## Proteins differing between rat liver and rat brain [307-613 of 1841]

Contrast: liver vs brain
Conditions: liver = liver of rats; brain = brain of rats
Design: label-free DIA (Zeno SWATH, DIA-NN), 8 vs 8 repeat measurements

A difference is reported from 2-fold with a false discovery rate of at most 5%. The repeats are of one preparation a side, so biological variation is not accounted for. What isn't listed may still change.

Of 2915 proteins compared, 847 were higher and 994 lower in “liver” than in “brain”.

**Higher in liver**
As3mt | 21×, 8/8 agree
Retsat | 20×, 8/8 agree
Kyat3 | 20×, 8/8 agree
Alad | 20×, 8/8 agree
Cyp27a1 | 20×, 8/8 agree
Abhd14b | 19×, 8/8 agree
Ctsz | 19×, 8/8 agree
Rab15 | 19×, 3/3 agree
Hacl1 | 19×, 8/8 agree
Gpx1 | 18×, 8/8 agree
Acadl | 18×, 8/8 agree
Aldh3a2 | 18×, 8/8 agree
Dhrs4 | 18×, 8/8 agree
Xdh | 17×, 8/8 agree
Fdx1 | 17×, 8/8 agree
Rbp4 | 17×, 8/8 agree
Aspdh | 17×, 8/8 agree
Aldh2 | 16×, 8/8 agree
F11r | 16×, 8/8 agree
Dhtkd1 | 16×, 8/8 agree
Dpyd | 16×, 8/8 agree
Adh1 | 16×, 8/8 agree
Decr1 | 16×, 8/8 agree
Etfb | 16×, 8/8 agree
Prdx4 | 16×, 8/8 agree
Gstz1 | 16×, 8/8 agree
Fah | 15×, 8/8 agree
Casp6 | 15×, 8/8 agree
Rbp1 | 15×, 8/8 agree
Scp2 | 14×, 8/8 agree
Dhfr | 14×, 8/8 agree
Fn1 | 14×, 8/8 agree
Ecm1 | 14×, 8/8 agree
Hsd17b4 | 14×, 8/8 agree
Nucb2 | 14×, 8/8 agree
Yap1 | 14×, 8/8 agree
Aldh9a1 | 14×, 8/8 agree
Sult1c1 | 13×, 8/8 agree
Aldh6a1 | 13×, 8/8 agree
Acsl5 | 13×, 8/8 agree
Gstm1 | 13×, 8/8 agree
Gsta3 | 13×, 8/8 agree
Apoc1 | 13×, 8/8 agree
Cyp2a1 | 13×, 8/8 agree
Idh1 | 13×, 8/8 agree
Lman1 | 13×, 8/8 agree
Adhfe1 | 13×, 8/8 agree
Manf | 13×, 8/8 agree
Coq8a | 13×, 8/8 agree
Etfa | 12×, 8/8 agree
RT1-Aw2 | 12×, 8/8 agree
Oscp1 | 12×, 8/8 agree
Bckdha | 12×, 8/8 agree
Gstt2 | 12×, 8/8 agree
Tst | 12×, 8/8 agree
Plg | 12×, 8/8 agree
Gclm | 12×, 8/8 agree
Dvl1 | 12×, 3/3 agree
Gc | 12×, 8/8 agree
Nat8 | 12×, 8/8 agree
Ntmt1 | 11×, 3/3 agree
Nadk2 | 11×, 8/8 agree
Cyp2d4 | 11×, 8/8 agree
Slc25a15 | 11×, 8/8 agree
Fdps | 11×, 8/8 agree
Ugt1a6 | 11×, 8/8 agree
Icam1 | 10×, 8/8 agree
Cpt2 | 10×, 8/8 agree
Myl11 | 10×, 7/8 agree
Pgrmc1 | 10×, 8/8 agree
Nat1 | 10×, 8/8 agree
Q5U2Q3, Ester hydrolase C11orf54 homolog | 10×, 8/8 agree
Reep6 | 10×, 8/8 agree
Aldh7a1 | 10×, 8/8 agree
Gstm2 | 10×, 8/8 agree
Ttr | 9.9×, 8/8 agree
Hsd17b11 | 9.9×, 8/8 agree

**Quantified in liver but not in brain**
Gys2 | 8/8 replicates
Thrsp | 8/8 replicates
Cyp2d10 | 8/8 replicates
Sds | 8/8 replicates
Gch1 | 8/8 replicates
Ido2 | 8/8 replicates
Slc22a1 | 8/8 replicates
Slco1a4 | 8/8 replicates
Cd14 | 8/8 replicates
Itgb3 | 8/8 replicates
Cyp4a10 | 8/8 replicates
Ptpn6 | 8/8 replicates
Ifi30 | 8/8 replicates
Slco1b2 | 8/8 replicates
Cyp3a9 | 8/8 replicates
Sult1c2 | 8/8 replicates
Stab2 | 8/8 replicates
Slco1a1 | 8/8 replicates
S100a9 | 8/8 replicates
Srd5a1 | 8/8 replicates
Ugt1a7 | 8/8 replicates
Dpep1 | 8/8 replicates
Cyp2j3 | 8/8 replicates
Esrp2 | 8/8 replicates
Tmsb10 | 8/8 replicates
Cdh17 | 8/8 replicates
Slc22a7 | 8/8 replicates
Serpind1 | 8/8 replicates
S100a8 | 7/8 replicates
Tfr2 | 8/8 replicates
Fam107b | 8/8 replicates
Mcpt8 | 7/8 replicates
F10 | 8/8 replicates
Hnf4a | 8/8 replicates
Sigirr | 8/8 replicates
RT1-Bb | 8/8 replicates
Lipc | 8/8 replicates
Clec4f | 8/8 replicates
F9 | 8/8 replicates
Sugct | 8/8 replicates
Mug2 | 8/8 replicates
Rxra | 7/8 replicates
C8b | 8/8 replicates
Cd1d | 7/8 replicates
Manba | 8/8 replicates
Pctp | 8/8 replicates
Tpst1 | 8/8 replicates
Baiap2l1 | 8/8 replicates
Rdh10 | 8/8 replicates
Pdp2 | 7/8 replicates
Igfals | 8/8 replicates
Abcc6 | 8/8 replicates
Xpnpep2 | 8/8 replicates
H2aj | 8/8 replicates
Fip1l1 | 8/8 replicates
Acp5 | 8/8 replicates
Usp16 | 8/8 replicates
Pros1 | 8/8 replicates
Nadsyn1 | 8/8 replicates
Hamp | 8/8 replicates
Hmox1 | 8/8 replicates
Q5M951, UPF0688 protein C1orf174 homolog | 8/8 replicates
Stxbp2 | 7/8 replicates
Tnni2 | 7/8 replicates
Cd74 | 8/8 replicates
Phf11 | 8/8 replicates
Ggcx | 8/8 replicates
Gprc5c | 8/8 replicates
Slc67a1 | 8/8 replicates
Azgp1 | 8/8 replicates
Thoc1 | 7/8 replicates
Bysl | 8/8 replicates
Sult2a6 | 7/8 replicates
Atxn3 | 8/8 replicates
Slc23a1 | 7/8 replicates
Ankle2 | 7/8 replicates

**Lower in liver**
Baiap2 | 26×, 8/8 agree
Coro1a | 25×, 8/8 agree
Rogdi | 25×, 3/3 agree
Aak1 | 25×, 5/5 agree
Septin8 | 24×, 6/6 agree
Marcks | 24×, 8/8 agree
Slc3a2 | 24×, 7/7 agree
Synpo | 24×, 8/8 agree
Hcn2 | 23×, 2/2 agree
Homer1 | 23×, 7/7 agree
Pip4k2b | 23×, 2/2 agree
Ahcyl1 | 23×, 8/8 agree
Pip4k2a | 22×, 8/8 agree
Tubb2b | 22×, 6/6 agree
Acyp2 | 21×, 5/5 agree
Map1s | 21×, 2/2 agree
Add1 | 21×, 8/8 agree
Nckap1 | 21×, 8/8 agree
Atp6v0c | 21×, 2/2 agree
Atp6v1f | 20×, 8/8 agree
Hpcal1 | 20×, 8/8 agree
Epb41l1 | 20×, 7/7 agree
Prkcd | 20×, 5/5 agree
Rab35 | 20×, 4/4 agree
Sh3glb2 | 19×, 7/7 agree
Gnb2 | 19×, 8/8 agree
Plcb1 | 19×, 7/7 agree
Cds2 | 19×, 4/4 agree
Rufy3 | 18×, 8/8 agree
Gnaq | 18×, 8/8 agree
Pde2a | 18×, 6/6 agree
Sfxn5 | 18×, 4/4 agree
Mapk1 | 18×, 8/8 agree
Atp6v1b2 | 18×, 8/8 agree
Fabp3 | 17×, 6/6 agree
Svip | 17×, 3/3 agree
Atp1a1 | 16×, 8/8 agree
Rtn4 | 16×, 7/7 agree
Clasp2 | 16×, 8/8 agree
Sh3gl1 | 16×, 7/7 agree
Nptn | 16×, 4/5 agree
Ctbp1 | 16×, 8/8 agree
Trim2 | 15×, 2/2 agree
Gsk3a | 15×, 4/4 agree
Atp6v1e1 | 15×, 8/8 agree
Cd59 | 15×, 8/8 agree
Atp6ap1 | 15×, 2/2 agree
Ykt6 | 15×, 6/6 agree
Hdgfl3 | 15×, 4/4 agree
Epdr1 | 15×, 8/8 agree
Shank3 | 15×, 6/6 agree
Ppme1 | 14×, 8/8 agree
Gdi1 | 14×, 8/8 agree
Rtn3 | 14×, 8/8 agree
Tuba4a | 14×, 8/8 agree
Ywhaz | 14×, 8/8 agree
Dnm1 | 14×, 2/2 agree
Add2 | 14×, 3/3 agree
Myh10 | 14×, 8/8 agree
Git1 | 14×, 4/4 agree
Ddah2 | 13×, 8/8 agree
Ppp1cc | 13×, 7/7 agree
Sdcbp | 13×, 6/6 agree
Prkacb | 13×, 5/5 agree
Septin7 | 13×, 8/8 agree
Pld3 | 12×, 8/8 agree
Tubb5 | 12×, 8/8 agree
Nudt3 | 12×, 8/8 agree
Wbp2 | 12×, 4/4 agree
Oxr1 | 12×, 8/8 agree
Mark2 | 12×, 4/4 agree
Adgrl3 | 12×, 2/2 agree
Ppp1r9b | 11×, 6/6 agree
Necap1 | 11×, 8/8 agree
Nme1 | 11×, 8/8 agree
Gsk3b | 11×, 2/2 agree
Phactr1 | 11×, 3/3 agree

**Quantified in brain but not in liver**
Gabrb3 | 8/8 replicates
Sgip1 | 8/8 replicates
Rgs7 | 8/8 replicates
Vamp1 | 8/8 replicates
Anks1b | 8/8 replicates
Stmn2 | 8/8 replicates
Slc6a17 | 8/8 replicates
Nrxn1 | 8/8 replicates
Gpm6b | 8/8 replicates
Slc17a6 | 8/8 replicates
Cd200 | 8/8 replicates
Ermn | 8/8 replicates
Olfm1 | 8/8 replicates
Fbxl16 | 8/8 replicates
Syn3 | 8/8 replicates
Cntnap1 | 8/8 replicates
Abr | 8/8 replicates
Grm2 | 8/8 replicates
Slc8a1 | 8/8 replicates
Fgf12 | 8/8 replicates
Ptgds | 8/8 replicates
Sparcl1 | 8/8 replicates
Pex5l | 8/8 replicates
Slc4a10 | 8/8 replicates
Dync1i1 | 8/8 replicates
Syt2 | 8/8 replicates
Gabrg2 | 8/8 replicates
Stk39 | 8/8 replicates
Gng7 | 8/8 replicates
Pde1c | 8/8 replicates
Tmem163 | 8/8 replicates
Gabbr1 | 8/8 replicates
App | 8/8 replicates
Nlgn3 | 8/8 replicates
Slc24a2 | 8/8 replicates
Mapk10 | 8/8 replicates
GLTP | 8/8 replicates
Dpp10 | 8/8 replicates
Gas7 | 8/8 replicates
Sgtb | 8/8 replicates
Itpka | 8/8 replicates
Prnp | 8/8 replicates
Cpe | 8/8 replicates
Ptpn5 | 8/8 replicates
Gnal | 8/8 replicates
Ggt7 | 8/8 replicates
Dcx | 8/8 replicates
Tppp3 | 8/8 replicates
Ppm1e | 8/8 replicates
Shank1 | 8/8 replicates
Rgs7bp | 8/8 replicates
Ncs1 | 8/8 replicates
Rims1 | 8/8 replicates
Snph | 8/8 replicates
Pclo | 8/8 replicates
Syt12 | 8/8 replicates
Necab2 | 8/8 replicates
Kif5c | 8/8 replicates
Btbd8 | 8/8 replicates
Nptx1 | 8/8 replicates
Gria3 | 8/8 replicates
Sult4a1 | 8/8 replicates
Cacna1e | 8/8 replicates
Igsf21 | 8/8 replicates
Ephb1 | 8/8 replicates
Gad1 | 8/8 replicates
Cacnb3 | 8/8 replicates
Slc14a1 | 8/8 replicates
Slc44a2 | 8/8 replicates
Slc15a2 | 8/8 replicates
Apod | 8/8 replicates
Folh1 | 8/8 replicates
Slc6a3 | 8/8 replicates
Frrs1l | 8/8 replicates
Ugt8 | 8/8 replicates
Khdrbs3 | 8/8 replicates
Gabbr2 | 8/8 replicates